Ig-like domain-containing protein (ENSRNOG00000065283), Rattus norvegicus [M0R7Q2]

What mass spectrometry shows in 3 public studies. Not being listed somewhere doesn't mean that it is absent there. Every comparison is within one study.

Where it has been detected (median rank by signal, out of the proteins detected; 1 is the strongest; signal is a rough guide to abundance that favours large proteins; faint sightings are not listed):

- urine | no. 1100 of 1900 (1 study)
- heart | no. 2500 of 4600 (1 study)

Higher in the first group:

- cryoapplication spinal cord injury site vs intact (15 h) — spinal cord of adult Sprague-Dawley rats — 6.8-fold (n=2)